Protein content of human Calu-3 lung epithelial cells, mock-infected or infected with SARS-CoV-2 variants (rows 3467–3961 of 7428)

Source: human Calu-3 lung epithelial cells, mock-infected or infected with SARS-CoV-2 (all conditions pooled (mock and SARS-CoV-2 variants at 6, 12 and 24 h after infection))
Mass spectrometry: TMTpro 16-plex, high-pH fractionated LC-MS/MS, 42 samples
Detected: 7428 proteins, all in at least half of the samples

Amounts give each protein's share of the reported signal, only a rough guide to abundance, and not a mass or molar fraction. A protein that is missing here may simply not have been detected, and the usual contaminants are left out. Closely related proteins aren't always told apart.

RPS28 [P62857]: 64 ppm; EPB41L5 [Q9HCM4]: 64 ppm; PPP1R18 [Q6NYC8]: 64 ppm; NUDT16 [Q96DE0]: 64 ppm; CHEK2 [O96017]: 64 ppm; RIDA [P52758]: 64 ppm; ITPA [Q9BY32]: 64 ppm; ATP5F1D [P30049]: 64 ppm; MECR [Q9BV79]: 64 ppm; C8orf82 [Q6P1X6]: 64 ppm; PHACTR4 [Q8IZ21]: 64 ppm; ZNF346 [Q9UL40]: 64 ppm; ANKRD17 [O75179]: 64 ppm; GALK2 [Q01415]: 64 ppm; RRP8 [O43159]: 64 ppm; RPA3 [P35244]: 64 ppm; CFL2 [Q9Y281]: 64 ppm; PQBP1 [O60828]: 64 ppm; AGPAT5 [Q9NUQ2]: 64 ppm; PLD3 [Q8IV08]: 63 ppm; TACC3 [Q9Y6A5]: 63 ppm; ITGB8 [P26012]: 63 ppm.
MRPS26 [Q9BYN8]: 63 ppm; WASH2P [Q6VEQ5]: 63 ppm; S100A14 [Q9HCY8]: 63 ppm; ENO2 [P09104]: 63 ppm; MRPS17 [Q9Y2R5]: 63 ppm; ARIH1 [Q9Y4X5]: 63 ppm; WDR11 [Q9BZH6]: 63 ppm; ATOX1 [O00244]: 63 ppm; DAZAP1 [Q96EP5]: 63 ppm; PELP1 [Q8IZL8]: 63 ppm; MCM3AP [O60318]: 63 ppm; TOX4 [O94842]: 63 ppm; EXD2 [Q9NVH0]: 63 ppm; BCL2L1 [Q07817]: 63 ppm; SCO2 [O43819]: 63 ppm; VEZT [Q9HBM0]: 63 ppm; WDR18 [Q9BV38]: 63 ppm; BRAT1 [Q6PJG6]: 63 ppm; RRP15 [Q9Y3B9]: 63 ppm; SMN1 [Q16637]: 63 ppm; BMP2K [Q9NSY1]: 63 ppm; MGST3 [O14880]: 63 ppm.
EIPR1 [Q53HC9]: 63 ppm; TAF7 [Q15545]: 62 ppm; TMED5 [Q9Y3A6]: 62 ppm; NDUFS5 [O43920]: 62 ppm; CDH3 [P22223]: 62 ppm; TESC [Q96BS2]: 62 ppm; LZIC [Q8WZA0]: 62 ppm; PLCG1 [P19174]: 62 ppm; HPS5 [Q9UPZ3]: 62 ppm; MRPS30 [Q9NP92]: 62 ppm; BPHL [Q86WA6]: 62 ppm; PLBD1 [Q6P4A8]: 62 ppm; MLYCD [O95822]: 62 ppm; ZGPAT [Q8N5A5]: 62 ppm; REEP4 [Q9H6H4]: 62 ppm; SOS1 [Q07889]: 62 ppm; VPS25 [Q9BRG1]: 62 ppm; NOP9 [Q86U38]: 62 ppm; EDEM3 [Q9BZQ6]: 62 ppm; VPS13A [Q96RL7]: 62 ppm; LZTFL1 [Q9NQ48]: 62 ppm; ASS1 [P00966]: 62 ppm.
ANKMY2 [Q8IV38]: 62 ppm; CACTIN [Q8WUQ7]: 62 ppm; LGALS9 [O00182]: 62 ppm; NT5DC3 [Q86UY8]: 62 ppm; IRF2BP2 [Q7Z5L9]: 62 ppm; STRIP1 [Q5VSL9]: 61 ppm; SNTB2 [Q13425]: 61 ppm; AAAS [Q9NRG9]: 61 ppm; IFT74 [Q96LB3]: 61 ppm; CCNB2 [O95067]: 61 ppm; PRIM2 [P49643]: 61 ppm; BID [P55957]: 61 ppm; BAG4 [O95429]: 61 ppm; ALAD [P13716]: 61 ppm; DDX51 [Q8N8A6]: 61 ppm; CALCOCO2 [Q13137]: 61 ppm; CPM [P14384]: 61 ppm; CPOX [P36551]: 61 ppm; DENND10 [Q8TCE6]: 61 ppm; NBEA [Q8NFP9]: 61 ppm; ARID4B [Q4LE39]: 61 ppm; ATP6V0A2 [Q9Y487]: 61 ppm.
ERGIC2 [Q96RQ1]: 61 ppm; ATG5 [Q9H1Y0]: 61 ppm; PPP1R9B [Q96SB3]: 61 ppm; LARP4 [Q71RC2]: 61 ppm; EIF4ENIF1 [Q9NRA8]: 61 ppm; HAUS6 [Q7Z4H7]: 61 ppm; TMEM30A [Q9NV96]: 61 ppm; DDI2 [Q5TDH0]: 61 ppm; PGK2 [P07205]: 61 ppm; PRPF38A [Q8NAV1]: 61 ppm; IMP4 [Q96G21]: 61 ppm; LSM12 [Q3MHD2]: 61 ppm; PTPN9 [P43378]: 61 ppm; COX6C [P09669]: 61 ppm; HSPA13 [P48723]: 61 ppm; CAPN5 [O15484]: 61 ppm; ELP3 [Q9H9T3]: 61 ppm; PRPF18 [Q99633]: 61 ppm; TRAPPC5 [Q8IUR0]: 61 ppm; AURKA [O14965]: 61 ppm; USP48 [Q86UV5]: 61 ppm; GSTZ1 [O43708]: 60 ppm.
GNA13 [Q14344]: 60 ppm; HOOK2 [Q96ED9]: 60 ppm; EML3 [Q32P44]: 60 ppm; RBM42 [Q9BTD8]: 60 ppm; MAP3K7 [O43318]: 60 ppm; LAMP1 [P11279]: 60 ppm; DGLUCY [Q7Z3D6]: 60 ppm; TTPAL [Q9BTX7]: 60 ppm; PDE12 [Q6L8Q7]: 60 ppm; BRK1 [Q8WUW1]: 60 ppm; RAVER1 [Q8IY67]: 60 ppm; RARRES1 [P49788]: 60 ppm; PHLDA1 [Q8WV24]: 60 ppm; EXOSC2 [Q13868]: 60 ppm; TANK [Q92844]: 60 ppm; CTBP1 [Q13363]: 60 ppm; PNISR [Q8TF01]: 60 ppm; ATP6V1F [Q16864]: 60 ppm; ATP11A [P98196]: 60 ppm; MICOS13 [Q5XKP0]: 60 ppm; COX7A2 [P14406]: 60 ppm; ALOX5 [P09917]: 60 ppm.
WDR37 [Q9Y2I8]: 60 ppm; DNM1 [Q05193]: 60 ppm; ZRANB2 [O95218]: 60 ppm; NUDCD2 [Q8WVJ2]: 60 ppm; DHRS7B [Q6IAN0]: 60 ppm; MX2 [P20592]: 60 ppm; GLUL [P15104]: 60 ppm; TOR1B [O14657]: 60 ppm; ZWILCH [Q9H900]: 60 ppm; PTRHD1 [Q6GMV3]: 60 ppm; SPCS3 [P61009]: 60 ppm; COL6A1 [P12109]: 60 ppm; STARD10 [Q9Y365]: 59 ppm; SUZ12 [Q15022]: 59 ppm; GRAMD1A [Q96CP6]: 59 ppm; CWC25 [Q9NXE8]: 59 ppm; BCL9L [Q86UU0]: 59 ppm; NDE1 [Q9NXR1]: 59 ppm; RAB24 [Q969Q5]: 59 ppm; MED12 [Q93074]: 59 ppm; KIAA1143 [Q96AT1]: 59 ppm; PEX19 [P40855]: 59 ppm.
UCHL3 [P15374]: 59 ppm; RCL1 [Q9Y2P8]: 59 ppm; SEC61B [P60468]: 59 ppm; TMCC1 [O94876]: 59 ppm; C1orf198 [Q9H425]: 59 ppm; TRAPPC6B [Q86SZ2]: 59 ppm; HPDL [Q96IR7]: 59 ppm; U2AF1 [Q01081]: 59 ppm; LRSAM1 [Q6UWE0]: 59 ppm; UQCC1 [Q9NVA1]: 59 ppm; SCRN3 [Q0VDG4]: 59 ppm; TIMMDC1 [Q9NPL8]: 59 ppm; RBIS [Q8N0T1]: 59 ppm; COMMD4 [Q9H0A8]: 59 ppm; RASAL2 [Q9UJF2]: 59 ppm; PIK3CA [P42336]: 59 ppm; STOM [P27105]: 59 ppm; PHF5A [Q7RTV0]: 59 ppm; CKS2 [P33552]: 59 ppm; FOXK1 [P85037]: 59 ppm; PTGS2 [P35354]: 59 ppm; VPS26B [Q4G0F5]: 59 ppm.
WLS [Q5T9L3]: 58 ppm; MST1R [Q04912]: 58 ppm; SORBS2 [O94875]: 58 ppm; RAB27B [O00194]: 58 ppm; CEP41 [Q9BYV8]: 58 ppm; SPINT2 [O43291]: 58 ppm; SNRPE [P62304]: 58 ppm; HACD2 [Q6Y1H2]: 58 ppm; PSPH [P78330]: 58 ppm; CZIB [Q9NWV4]: 58 ppm; RRP7A [Q9Y3A4]: 58 ppm; TAOK2 [Q9UL54]: 58 ppm; TACSTD2 [P09758]: 58 ppm; NDUFA7 [O95182]: 58 ppm; RXRB [P28702]: 58 ppm; DDHD2 [O94830]: 58 ppm; SDHC [Q99643]: 58 ppm; PCGF2 [P35227]: 58 ppm; MTX3 [Q5HYI7]: 58 ppm; OSTF1 [Q92882]: 58 ppm; SCAMP2 [O15127]: 58 ppm; RABEP2 [Q9H5N1]: 58 ppm.
SPG21 [Q9NZD8]: 58 ppm; ZC3HC1 [Q86WB0]: 58 ppm; UFC1 [Q9Y3C8]: 58 ppm; DHX34 [Q14147]: 58 ppm; TEX264 [Q9Y6I9]: 58 ppm; ACAD11 [Q709F0]: 58 ppm; CTBS [Q01459]: 58 ppm; MRPS16 [Q9Y3D3]: 58 ppm; TERF2IP [Q9NYB0]: 58 ppm; TEP1 [Q99973]: 58 ppm; ABAT [P80404]: 58 ppm; TBC1D17 [Q9HA65]: 58 ppm; UBE2G1 [P62253]: 58 ppm; NEDD4 [P46934]: 57 ppm; COMMD10 [Q9Y6G5]: 57 ppm; TP53I3 [Q53FA7]: 57 ppm; WFS1 [O76024]: 57 ppm; RBM3 [P98179]: 57 ppm; LRRC1 [Q9BTT6]: 57 ppm; PRKD2 [Q9BZL6]: 57 ppm; TOR1A [O14656]: 57 ppm; TAPBP [O15533]: 57 ppm.
CUTA [O60888]: 57 ppm; AIDA [Q96BJ3]: 57 ppm; 3a [P0DTC3] from Severe acute respiratory syndrome coronavirus 2: 57 ppm, found in 41 of 42; TNIP1 [Q15025]: 57 ppm; MOCS2 [O96007]: 57 ppm; GGT1 [P19440]: 57 ppm; PIN1 [Q13526]: 57 ppm; VPS11 [Q9H270]: 57 ppm; NUP35 [Q8NFH5]: 57 ppm; APOBEC3B [Q9UH17]: 57 ppm; MACO1 [Q8N5G2]: 57 ppm; GAN [Q9H2C0]: 57 ppm; DHX35 [Q9H5Z1]: 57 ppm; TOR4A [Q9NXH8]: 57 ppm; TAF4 [O00268]: 57 ppm; XXYLT1 [Q8NBI6]: 57 ppm; BPTF [Q12830]: 57 ppm; F3 [P13726]: 57 ppm; EMC7 [Q9NPA0]: 57 ppm; GSDMD [P57764]: 57 ppm; ST14 [Q9Y5Y6]: 57 ppm; COA7 [Q96BR5]: 57 ppm.
DAPK3 [O43293]: 56 ppm; MRPL21 [Q7Z2W9]: 56 ppm; UCKL1 [Q9NWZ5]: 56 ppm; MRPS18A [Q9NVS2]: 56 ppm; ISG20L2 [Q9H9L3]: 56 ppm; BRAP [Q7Z569]: 56 ppm; RNF31 [Q96EP0]: 56 ppm; CASP7 [P55210]: 56 ppm; PLD1 [Q13393]: 56 ppm; MYO19 [Q96H55]: 56 ppm; GGPS1 [O95749]: 56 ppm; CCDC51 [Q96ER9]: 56 ppm; COPS8 [Q99627]: 56 ppm; GNPNAT1 [Q96EK6]: 56 ppm; SRP19 [P09132]: 56 ppm; DPCD [Q9BVM2]: 56 ppm; TDRKH [Q9Y2W6]: 56 ppm; STK24 [Q9Y6E0]: 56 ppm; WDR89 [Q96FK6]: 56 ppm; RRP9 [O43818]: 56 ppm; KLHDC4 [Q8TBB5]: 56 ppm; PLAAT3 [P53816]: 56 ppm.
OSBPL10 [Q9BXB5]: 56 ppm; CHAMP1 [Q96JM3]: 56 ppm; LRRC8A [Q8IWT6]: 56 ppm; CFAP20 [Q9Y6A4]: 56 ppm; NUDT1 [P36639]: 56 ppm; DDB2 [Q92466]: 56 ppm; KAT7 [O95251]: 56 ppm; CD2BP2 [O95400]: 56 ppm; BCKDK [O14874]: 56 ppm; DDRGK1 [Q96HY6]: 56 ppm; DPP7 [Q9UHL4]: 56 ppm; LGALS8 [O00214]: 56 ppm; IRF2BPL [Q9H1B7]: 56 ppm; SEL1L3 [Q68CR1]: 56 ppm; GMIP [Q9P107]: 56 ppm; TRMT1 [Q9NXH9]: 56 ppm; SLU7 [O95391]: 55 ppm; UTP3 [Q9NQZ2]: 55 ppm; SMPDL3B [Q92485]: 55 ppm; ELP2 [Q6IA86]: 55 ppm; TMEM70 [Q9BUB7]: 55 ppm; THNSL1 [Q8IYQ7]: 55 ppm.
ASPSCR1 [Q9BZE9]: 55 ppm; SPC25 [Q9HBM1]: 55 ppm; GALM [Q96C23]: 55 ppm; EXOSC6 [Q5RKV6]: 55 ppm; TRIM27 [P14373]: 55 ppm; MAP3K2 [Q9Y2U5]: 55 ppm; MRPL10 [Q7Z7H8]: 55 ppm; CFDP1 [Q9UEE9]: 55 ppm; CAMSAP3 [Q9P1Y5]: 55 ppm; KLK6 [Q92876]: 55 ppm; BNIP1 [Q12981]: 55 ppm; IMP3 [Q9NV31]: 55 ppm; MGAT4B [Q9UQ53]: 55 ppm; POLR3B [Q9NW08]: 55 ppm; SLC25A22 [Q9H936]: 55 ppm; C11orf98 [E9PRG8]: 55 ppm; DNPH1 [O43598]: 55 ppm; MVB12A [Q96EY5]: 55 ppm; KCNJ15 [Q99712]: 55 ppm; RALBP1 [Q15311]: 55 ppm; GBP4 [Q96PP9]: 55 ppm; ALDOC [P09972]: 55 ppm.
NUDT3 [O95989]: 55 ppm; UBE4B [O95155]: 55 ppm; UBR7 [Q8N806]: 55 ppm; PTGR2 [Q8N8N7]: 55 ppm; PPP2R5C [Q13362]: 55 ppm; MECOM [Q03112]: 55 ppm; Uncharacterized protein FLJ45252 (Q6ZSR9): 55 ppm; EPB41 [P11171]: 55 ppm; MRPL14 [Q6P1L8]: 54 ppm; GATB [O75879]: 54 ppm; RAB5B [P61020]: 54 ppm; THOC7 [Q6I9Y2]: 54 ppm; NIT1 [Q86X76]: 54 ppm; B2M [P61769]: 54 ppm; EMC4 [Q5J8M3]: 54 ppm; PVR [P15151]: 54 ppm; TMEM63A [O94886]: 54 ppm; DCAF7 [P61962]: 54 ppm; TRAPPC12 [Q8WVT3]: 54 ppm; MMTAG2 [Q9BU76]: 54 ppm; GLRX [P35754]: 54 ppm; RNGTT [O60942]: 54 ppm.
KPNA3 [O00505]: 54 ppm; ACADSB [P45954]: 54 ppm; SF3B5 [Q9BWJ5]: 54 ppm; GTF2H4 [Q92759]: 54 ppm; ELF3 [P78545]: 54 ppm; UBQLN4 [Q9NRR5]: 54 ppm; FAM20B [O75063]: 54 ppm; TTF2 [Q9UNY4]: 54 ppm; SIRT2 [Q8IXJ6]: 54 ppm; PDRG1 [Q9NUG6]: 54 ppm; H1-4 [P10412]: 54 ppm; VPS16 [Q9H269]: 54 ppm; GLA [P06280]: 54 ppm; DDX43 [Q9NXZ2]: 54 ppm; SP110 [Q9HB58]: 53 ppm; UBE2C [O00762]: 53 ppm; TEAD3 [Q99594]: 53 ppm; IBA57 [Q5T440]: 53 ppm; SENP3 [Q9H4L4]: 53 ppm; WASL [O00401]: 53 ppm; TRAPPC11 [Q7Z392]: 53 ppm; ESRP2 [Q9H6T0]: 53 ppm.
FKBP2 [P26885]: 53 ppm; STEEP1 [Q9H5V9]: 53 ppm; RHOA [P61586]: 53 ppm; REPS2 [Q8NFH8]: 53 ppm; SCD [O00767]: 53 ppm; CNBP [P62633]: 53 ppm; ANP32E [Q9BTT0]: 53 ppm; SDE2 [Q6IQ49]: 53 ppm; MLH1 [P40692]: 53 ppm; SNCG [O76070]: 53 ppm; YIPF5 [Q969M3]: 53 ppm; ASCC1 [Q8N9N2]: 53 ppm; POFUT2 [Q9Y2G5]: 53 ppm; HLA-DRB1 [P01911]: 53 ppm; BACC1 [Q8IXM2]: 53 ppm; MED16 [Q9Y2X0]: 53 ppm; POLD3 [Q15054]: 53 ppm; PPP1R12C [Q9BZL4]: 53 ppm; CYBA [P13498]: 53 ppm; TMEM165 [Q9HC07]: 53 ppm; CDC16 [Q13042]: 53 ppm; GNAI3 [P08754]: 53 ppm.
DNAJB6 [O75190]: 53 ppm; HGD [Q93099]: 53 ppm; GPS2 [Q13227]: 53 ppm; FNBP4 [Q8N3X1]: 52 ppm; POGLUT3 [Q7Z4H8]: 52 ppm; BPGM [P07738]: 52 ppm; MAPRE3 [Q9UPY8]: 52 ppm; MACROH2A2 [Q9P0M6]: 52 ppm; TPPP3 [Q9BW30]: 52 ppm; PGAP3 [Q96FM1]: 52 ppm; NACC1 [Q96RE7]: 52 ppm; MCAT [Q8IVS2]: 52 ppm; UBAP1 [Q9NZ09]: 52 ppm; IKBKB [O14920]: 52 ppm; PDZD8 [Q8NEN9]: 52 ppm; NUDT15 [Q9NV35]: 52 ppm; NCAPD3 [P42695]: 52 ppm; PPP4R3B [Q5MIZ7]: 52 ppm; TNFRSF21 [O75509]: 52 ppm; INTS11 [Q5TA45]: 52 ppm; CXADR [P78310]: 52 ppm; PEX11B [O96011]: 52 ppm.
EMC10 [Q5UCC4]: 52 ppm; ZC2HC1A [Q96GY0]: 52 ppm; TM9SF1 [O15321]: 52 ppm; KIAA1191 [Q96A73]: 52 ppm; SHROOM3 [Q8TF72]: 52 ppm; MTA3 [Q9BTC8]: 52 ppm; BRI3BP [Q8WY22]: 52 ppm; PHKG2 [P15735]: 52 ppm; AKR1C1 [Q04828]: 52 ppm; SMG9 [Q9H0W8]: 52 ppm; RALGAPA2 [Q2PPJ7]: 52 ppm; IRF6 [O14896]: 52 ppm; ORMDL3 [Q8N138]: 52 ppm; PPHLN1 [Q8NEY8]: 52 ppm; SNX4 [O95219]: 52 ppm; MICU2 [Q8IYU8]: 52 ppm; ARMC1 [Q9NVT9]: 52 ppm; CLU [P10909]: 52 ppm; SYNGR2 [O43760]: 52 ppm; ACTR10 [Q9NZ32]: 52 ppm; SMARCB1 [Q12824]: 52 ppm; GTF3C2 [Q8WUA4]: 52 ppm.
NUP42 [O15504]: 51 ppm; PEG10 [Q86TG7]: 51 ppm; RAI1 [Q7Z5J4]: 51 ppm; HPF1 [Q9NWY4]: 51 ppm; USP36 [Q9P275]: 51 ppm; POM121C [A8CG34]: 51 ppm; GPRC5B [Q9NZH0]: 51 ppm; ALG8 [Q9BVK2]: 51 ppm; CNOT2 [Q9NZN8]: 51 ppm; ARPP19 [P56211]: 51 ppm; VIL1 [P09327]: 51 ppm; PRTFDC1 [Q9NRG1]: 51 ppm; LANCL2 [Q9NS86]: 51 ppm; CDS2 [O95674]: 51 ppm; CEP170B [Q9Y4F5]: 51 ppm; CEP55 [Q53EZ4]: 51 ppm; GGCX [P38435]: 51 ppm; NDUFS6 [O75380]: 51 ppm; WDR45B [Q5MNZ6]: 51 ppm; SPAG7 [O75391]: 51 ppm; SLC30A1 [Q9Y6M5]: 51 ppm; NUDT19 [A8MXV4]: 51 ppm.
EREG [O14944]: 51 ppm; MPZL1 [O95297]: 51 ppm; TFB1M [Q8WVM0]: 51 ppm; WARS2 [Q9UGM6]: 51 ppm; ACOT11 [Q8WXI4]: 51 ppm; FAM136A [Q96C01]: 51 ppm; DMAC2L [Q99766]: 51 ppm; TMA16 [Q96EY4]: 51 ppm; MTRR [Q9UBK8]: 50 ppm; PACSIN3 [Q9UKS6]: 50 ppm; USP13 [Q92995]: 50 ppm; COA3 [Q9Y2R0]: 50 ppm; MBP [P02686]: 50 ppm; LUC7L [Q9NQ29]: 50 ppm; PHYH [O14832]: 50 ppm; QSER1 [Q2KHR3]: 50 ppm; NARS2 [Q96I59]: 50 ppm; CMIP [Q8IY22]: 50 ppm; IKBKG [Q9Y6K9]: 50 ppm; RIOK3 [O14730]: 50 ppm; FILIP1L [Q4L180]: 50 ppm; TRAPPC2L [Q9UL33]: 50 ppm.
CCDC137 [Q6PK04]: 50 ppm; MPC2 [O95563]: 50 ppm; NDUFS7 [O75251]: 50 ppm; WAC [Q9BTA9]: 50 ppm; BLTP3A [Q6BDS2]: 50 ppm; MTMR14 [Q8NCE2]: 50 ppm; SURF1 [Q15526]: 50 ppm; CIAO3 [Q9H6Q4]: 50 ppm; EXOSC9 [Q06265]: 50 ppm; CRYZL1 [O95825]: 50 ppm; ARFIP2 [P53365]: 50 ppm; TSPAN15 [O95858]: 50 ppm; COIL [P38432]: 50 ppm; GLRX5 [Q86SX6]: 50 ppm; PXMP4 [Q9Y6I8]: 50 ppm; MORF4L2 [Q15014]: 50 ppm; MACROD1 [Q9BQ69]: 50 ppm; SMAP1 [Q8IYB5]: 50 ppm; HPS3 [Q969F9]: 50 ppm; WDR74 [Q6RFH5]: 50 ppm; GDE1 [Q9NZC3]: 50 ppm; FRG1 [Q14331]: 50 ppm.
SLC26A2 [P50443]: 50 ppm; ERAL1 [O75616]: 50 ppm; FIS1 [Q9Y3D6]: 50 ppm; SH3BP4 [Q9P0V3]: 50 ppm; SPAG1 [Q07617]: 50 ppm; SRGAP2 [O75044]: 50 ppm; INTS9 [Q9NV88]: 50 ppm; MRPL16 [Q9NX20]: 50 ppm; COQ5 [Q5HYK3]: 49 ppm; L3HYPDH [Q96EM0]: 49 ppm; C11orf54 [Q9H0W9]: 49 ppm.